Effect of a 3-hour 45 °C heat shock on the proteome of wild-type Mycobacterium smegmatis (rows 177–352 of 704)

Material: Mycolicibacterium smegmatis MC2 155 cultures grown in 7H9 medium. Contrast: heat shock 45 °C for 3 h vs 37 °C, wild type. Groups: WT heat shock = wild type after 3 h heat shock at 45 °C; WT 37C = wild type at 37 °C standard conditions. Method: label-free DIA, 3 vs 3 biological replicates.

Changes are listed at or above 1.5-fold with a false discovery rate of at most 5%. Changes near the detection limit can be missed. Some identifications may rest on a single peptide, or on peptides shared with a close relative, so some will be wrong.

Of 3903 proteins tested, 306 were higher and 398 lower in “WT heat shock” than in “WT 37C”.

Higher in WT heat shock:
MSMEG_3680 (PASTA domain-containing protein): 2.5x, 3/3 agree; MSMEG_0742 (Probable transcriptional regulatory protein): 2.5x, 3/3 agree; MSMEG_5257 (Channel protein, hemolysin III family protein): 2.4x, 3/3 agree; MSMEG_1417 (Glyoxalase family protein): 2.4x, 3/3 agree; htpX (Protease HtpX homolog): 2.4x, 3/3 agree; eltP (Erythritol/L-threitol-binding protein): 2.4x, 3/3 agree; MSMEG_2269 (NHL repeat protein): 2.4x, 3/3 agree; MSMEG_5363 (Uncharacterized protein): 2.4x, 3/3 agree; aac (Aminoglycoside 2'-N-acetyltransferase): 2.4x, 3/3 agree.
MSMEG_5568 (Clavaldehyde dehydrogenase): 2.3x, 3/3 agree; sepF (Cell division protein SepF): 2.3x, 3/3 agree; MSMEG_5248 (Acyl-[ACP] desaturase): 2.3x, 3/3 agree; MSMEG_5633 (Feruloyl-CoA synthetase): 2.3x, 3/3 agree; MSMEG_1418 (RNA polymerase ECF-type sigma factor): 2.3x, 3/3 agree; MSMEG_5048 (EcsC protein family protein): 2.3x, 3/3 agree; MSMEG_3482 (Intersectin-EH binding protein Ibp1): 2.3x, 3/3 agree; MSMEG_3948 (Diacylglycerol O-acyltransferase): 2.2x, 3/3 agree; MSMEG_3959 (Transcriptional regulator): 2.2x, 3/3 agree.
MSMEG_0761 (Conserved domain protein): 2.2x, 3/3 agree; MSMEG_6138 (Metallopeptidase): 2.2x, 3/3 agree; hrcA (Heat-inducible transcription repressor HrcA): 2.2x, 3/3 agree; MSMEG_2260 (Putative transcriptional regulator): 2.2x, 3/3 agree; MSMEG_2193 (Transcriptional regulator, TetR family protein): 2.2x, 3/3 agree; groEL1 (Chaperonin GroEL 1): 2.2x, 3/3 agree; MSMEG_5458 (Acetyltransferase Pat): 2.1x, 3/3 agree; MSMEG_2600 (Regulatory protein): 2.1x, 3/3 agree; MSMEG_1790 (Rho termination factor-like N-terminal domain-containing protein): 2.1x, 3/3 agree.
MSMEG_5014 (Copper-translocating P-type ATPase): 2.1x, 3/3 agree; MSMEG_4379 (Isochorismatase hydrolase): 2.1x, 3/3 agree; MSMEG_0703 (Mycothiol-dependent maleylpyruvate isomerase metal-binding domain-containing protein): 2.1x, 3/3 agree; MSMEG_6902 (Putative membrane protein): 2.1x, 3/3 agree; MSMEG_1199 (Integral membrane protein): 2.1x, 3/3 agree; MSMEG_3229 (DUF4190 domain-containing protein): 2.1x, 3/3 agree; MSMEG_0976 (Uncharacterized protein): 2.1x, 3/3 agree; MSMEG_2416 (Cell division initiation protein): 2.1x, 3/3 agree; MSMEG_5554 (Antar domain protein): 2.1x, 3/3 agree.
MSMEG_3156 (DoxX-like family protein): 2x, 3/3 agree; MSMEG_5010 (Smu12A): 2x, 3/3 agree; derI1 (D-erythrulose-4-phosphate isomerase 1): 2x, 3/3 agree; MSMEG_2687 (Carveol dehydrogenase): 2x, 3/3 agree; MSMEG_3328 (Uncharacterized protein): 2x, 3/3 agree; MSMEG_0249 (Integral membrane protein): 2x, 3/3 agree; MSMEG_4902 (Metal-dependent hydrolase of the beta-lactamase superfamily protein III): 2x, 3/3 agree; MSMEG_5243 (Helix-turn-helix motif): 2x, 3/3 agree; MSMEG_6206 (Serine/threonine protein kinase PksC): 2x, 3/3 agree.
MSMEG_4904 (Rhomboid family protein): 2x, 3/3 agree; MSMEG_5373 (Nitrilase 2): 2x, 3/3 agree; grpE (Protein GrpE): 2x, 3/3 agree; MSMEG_3667 (Carboxylic ester hydrolase): 2x, 3/3 agree; MSMEG_1938 (Aminoglycoside phosphotransferase): 2x, 3/3 agree; pknG (Serine/threonine-protein kinase PknG): 2x, 3/3 agree; aldR (HTH-type transcriptional regulator AldR): 2x, 3/3 agree; hslR (Heat shock protein 15): 2x, 3/3 agree; MSMEG_5002 (YhaN AAA domain-containing protein): 2x, 3/3 agree.
dnaK (Chaperone protein DnaK): 1.9x, 3/3 agree; MSMEG_4919 (DUF3817 domain-containing protein): 1.9x, 3/3 agree; MSMEG_4214 (Glutamine amidotransferase): 1.9x, 3/3 agree; MSMEG_5486 (Peptidase S1 and S6, chymotrypsin/Hap): 1.9x, 3/3 agree; MSMEG_2916 (DNA-binding response regulator, PhoP family protein): 1.9x, 3/3 agree; groEL2 (Chaperonin GroEL 2): 1.9x, 3/3 agree; MSMEG_2946 (Transmembrane protein): 1.9x, 3/3 agree; ftsQ (Cell division protein FtsQ): 1.9x, 3/3 agree; MSMEG_2067 (Methyltransferase type 12): 1.9x, 3/3 agree.
MSMEG_2858 (Virulence factor mce family protein): 1.9x, 3/3 agree; MSMEG_3637 (CBS domain protein): 1.9x, 3/3 agree; MSMEG_5998 (Deazaflavin-dependent nitroreductase family protein): 1.9x, 3/3 agree; MSMEG_2928 (Uncharacterized protein): 1.9x, 3/3 agree; MSMEG_3264 (Transcriptional regulator): 1.9x, 3/3 agree; MSMEG_3117 (Cytochrome aa3 controlling protein): 1.9x, 3/3 agree; MSMEG_1322 (ErfK/YbiS/YcfS/YnhG family protein): 1.9x, 3/3 agree; MSMEG_5000 (Transcriptional regulator, LysR family protein): 1.9x, 3/3 agree; MSMEG_5505 (DUF1707 domain-containing protein): 1.9x, 3/3 agree.
MSMEG_1388 (Enoyl-CoA hydratase): 1.9x, 3/3 agree; MSMEG_6445 (PHP domain protein): 1.8x, 3/3 agree; MSMEG_3644 (Transcriptional regulator, MerR family protein): 1.8x, 3/3 agree; MSMEG_1376 (Putative xylulose kinase): 1.8x, 3/3 agree; MSMEG_2612 (Serine aminopeptidase S33 domain-containing protein): 1.8x, 3/3 agree; cwsA (Cell wall synthesis protein CwsA): 1.8x, 3/3 agree; MSMEG_3477 (Possible inv protein): 1.8x, 3/3 agree; MSMEG_5454 (Choloylglycine hydrolase, putative): 1.8x, 3/3 agree; MSMEG_4649 (Phytanoyl-CoA dioxygenase): 1.8x, 3/3 agree.
MSMEG_4984 (Thioesterase domain-containing protein): 1.8x, 3/3 agree; MSMEG_6473 (Tetracenomycin polyketide synthesis O-methyltransferase TcmP): 1.8x, 3/3 agree; MSMEG_4215 (Phosphoribosyltransferase): 1.8x, 3/3 agree; MSMEG_4362 (Universal stress protein family protein): 1.8x, 3/3 agree; MSMEG_4372 (Capreomycidine hydroxylase): 1.8x, 3/3 agree; MSMEG_4057 (Transcriptional regulator, GntR family protein): 1.8x, 3/3 agree; MSMEG_4648 (DNA-binding protein): 1.8x, 3/3 agree.

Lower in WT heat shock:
MSMEG_3306 (Zinc-binding alcohol dehydrogenase): 3.9x, 2/2 agree; eccD3 (ESX-3 secretion system protein EccD3): 3.9x, 3/3 agree; MSMEG_6752 (Glucanase): 3.9x, 3/3 agree; MSMEG_6135 (Uncharacterized protein): 3.8x, 3/3 agree; MSMEG_4599 (Uncharacterized protein): 3.8x, 3/3 agree; MSMEG_0056 (ESX-1 secretion-associated protein): 3.6x, 2/2 agree; MSMEG_0311 (Glycosyltransferase): 3.6x, 2/2 agree; MSMEG_4128 (Methyltransferase type 12 domain-containing protein): 3.6x, 3/3 agree; MSMEG_4256 (NLP/P60 family protein): 3.5x, 3/3 agree; MSMEG_5976 (Epimerase/dehydratase): 3.5x, 3/3 agree; MSMEG_3367 (Short-chain dehydrogenase/reductase SDR): 3.5x, 2/2 agree; bioB (Biotin synthase): 3.5x, 3/3 agree; MSMEG_1746 (6-hydroxy-D-nicotine oxidase): 3.4x, 3/3 agree; MSMEG_3694 (Feruloyl-CoA synthetase): 3.4x, 3/3 agree; lipP (Carboxylesterase, putative): 3.4x, 3/3 agree; MSMEG_6536 (Carboxymuconolactone decarboxylase): 3.4x, 2/2 agree; MSMEG_3545 (Chitin-binding protein): 3.3x, 3/3 agree; mhpA (3-(3-hydroxy-phenyl)propionate/3-hydroxycinnamic acid hydroxylase): 3.3x, 3/3 agree; MSMEG_0318 (AMP-dependent synthetase and ligase): 3.3x, 3/3 agree.
MSMEG_3187 (Putative acyltransferase domain protein): 3.3x, 3/3 agree; MSMEG_4351 (Putative oxidoreductase YjgI): 3.3x, 3/3 agree; MSMEG_4560 (Periplasmic binding protein): 3.2x, 3/3 agree; MSMEG_2652 (Iron repressor protein): 3.2x, 3/3 agree; MSMEG_1254 (DEAD/DEAH box helicase): 3.2x, 3/3 agree; MSMEG_4509 (MbtG protein): 3.2x, 3/3 agree; MSMEG_0022 (L-ornithine 5-monooxygenase): 3.2x, 3/3 agree; MSMEG_4174 (Transcriptional regulator, IclR family protein): 3.1x, 3/3 agree; MSMEG_4773 (Amidohydrolase family protein): 3.1x, 3/3 agree; MSMEG_5557 (Secreted protein): 3.1x, 3/3 agree; MSMEG_4067 (Zinc-containing alcohol dehydrogenase superfamily protein): 3.1x, 3/3 agree; MSMEG_4430 (Transcriptional regulator): 3.1x, 3/3 agree; MSMEG_2202 (Dimethylaniline monooxygenase): 3.1x, 3/3 agree; MSMEG_5410 (Radical SAM domain protein): 3x, 3/3 agree; thpD (Ectoine hydroxylase): 3x, 3/3 agree; MSMEG_1355 (Transcriptional regulator, TetR family protein): 3x, 2/2 agree; MSMEG_4686 (Putative oxidoreductase YdbC): 3x, 3/3 agree; MSMEG_5216 (Glyoxalase family protein): 3x, 3/3 agree; MSMEG_0077 (ESX-1 secretion-associated protein): 2.9x, 3/3 agree.
MSMEG_1872 (WXG100 family type VII secretion target): 2.9x, 2/2 agree; MSMEG_4353 (Uncharacterized protein): 2.9x, 3/3 agree; frc (Formyl-CoA:oxalate CoA-transferase): 2.9x, 3/3 agree; MSMEG_2204 (Carveol dehydrogenase ((+)-trans-carveol dehydrogenase)): 2.9x, 3/3 agree; MSMEG_0014 (Formyl transferase): 2.9x, 3/3 agree; MSMEG_0514 (Alpha-galactosidase): 2.8x, 3/3 agree; MSMEG_1374 (Ribose ABC transporter, periplasmic binding protein): 2.8x, 3/3 agree; MSMEG_0136 (Virulence factor Mce family protein, putative): 2.8x, 3/3 agree; MSMEG_1743 (Fatty acid desaturase): 2.8x, 3/3 agree; MSMEG_3812 (Acyl-CoA thioesterase): 2.8x, 3/3 agree; espE (ESX-1 secretion-associated protein EspE): 2.8x, 3/3 agree; MSMEG_2350 (Probable S-adenosylmethionine-dependent methyltransferase MSMEG_2350/MSMEI_2290): 2.8x, 3/3 agree; MSMEG_0064 (Ppe family protein): 2.8x, 3/3 agree; MSMEG_1155 (Carnitinyl-CoA dehydratase): 2.8x, 3/3 agree; MSMEG_1447 (Transcriptional regulator, MerR family protein): 2.8x, 3/3 agree; MSMEG_2986 (Amidohydrolase, AtzE family protein): 2.8x, 3/3 agree; MSMEG_5007 (LprB protein): 2.7x, 3/3 agree; MSMEG_3903 (Low molecular weight antigen MTB12): 2.7x, 3/3 agree; edd (Phosphogluconate dehydratase): 2.7x, 3/3 agree.
MSMEG_0530 (Short chain dehydrogenase): 2.7x, 3/3 agree; MSMEG_4183 (Phosphoglycolate phosphatase, chromosomal): 2.7x, 3/3 agree; MSMEG_3137 (Oxidoreductase): 2.7x, 3/3 agree; MSMEG_0050 (Cell wall synthesis protein Wag31): 2.7x, 3/3 agree; MSMEG_0546 (Methyltransferase type 12 domain-containing protein): 2.7x, 3/3 agree; MSMEG_4396 (Isochorismatase hydrolase): 2.6x, 3/3 agree; MSMEG_3660 (Nitroreductase family deazaflavin-dependent oxidoreductase): 2.6x, 3/3 agree; MSMEG_4811 (Uncharacterized protein): 2.6x, 3/3 agree; MSMEG_1629 (Uncharacterized protein): 2.6x, 3/3 agree; MSMEG_5989 (PPE family protein): 2.6x, 2/2 agree; MSMEG_6240 (VWA containing CoxE-like protein): 2.6x, 3/3 agree; MSMEG_4456 (Carboxymuconolactone decarboxylase family protein): 2.6x, 3/3 agree; MSMEG_6089 (Cobalt transporter subunit (CbtA)): 2.6x, 3/3 agree; MSMEG_1158 (5-oxovalerate dehydrogenase): 2.6x, 3/3 agree; MSMEG_2162 (MmcJ protein): 2.6x, 3/3 agree; MSMEG_1742 (Oxidoreductase): 2.6x, 3/3 agree; MSMEG_1982 (Acyl-CoA synthase): 2.6x, 3/3 agree; MSMEG_2490 (Decarboxylase): 2.6x, 3/3 agree; MSMEG_4738 (Uncharacterized protein): 2.5x, 3/3 agree.
MSMEG_6719 (Epoxide hydrolase): 2.5x, 3/3 agree; MSMEG_5861 (Cytochrome P450 109): 2.5x, 3/3 agree; panE (2-dehydropantoate 2-reductase): 2.5x, 3/3 agree; MSMEG_3481 (O-succinylbenzoate synthase): 2.5x, 3/3 agree; MSMEG_6750 (EvbL): 2.5x, 3/3 agree; MSMEG_1446 (NTP pyrophosphohydrolase): 2.5x, 3/3 agree; MSMEG_6603 (NADH:flavin oxidoreductase/nadh oxidase): 2.5x, 3/3 agree; MSMEG_2738 (Biotin sulfoxide reductase): 2.5x, 3/3 agree; MSMEG_5712 (LysR-family protein transcriptional regulator): 2.5x, 3/3 agree; araB (Ribulokinase): 2.5x, 3/3 agree; metE (5-methyltetrahydropteroyltriglutamate--homocysteine methyltransferase): 2.4x, 3/3 agree; MSMEG_0138 (Virulence factor Mce family protein): 2.4x, 3/3 agree.